Title: Candida albicans MRP20 Mitochondrial 54S ribosomal protein YmL41 [A0A1D8PCJ1]

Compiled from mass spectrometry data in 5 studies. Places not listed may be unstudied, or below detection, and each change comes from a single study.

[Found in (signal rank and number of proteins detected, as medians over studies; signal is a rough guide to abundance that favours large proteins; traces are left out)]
• cultured cells — #1000 of 3600 (3 studies, 930 to 1700)
• bone marrow-derived macrophages (Mus musculus with Candida albicans) — #3600 of 9300 (1 study)

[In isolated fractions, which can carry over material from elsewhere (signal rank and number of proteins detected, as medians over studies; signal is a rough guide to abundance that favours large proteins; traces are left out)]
• cultured cells, mitochondria — #180 of 2000 (1 study)

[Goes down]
• Lee medium vs YNB minimal medium — Candida albicans SC5314 cells — 1.7-fold (n=4)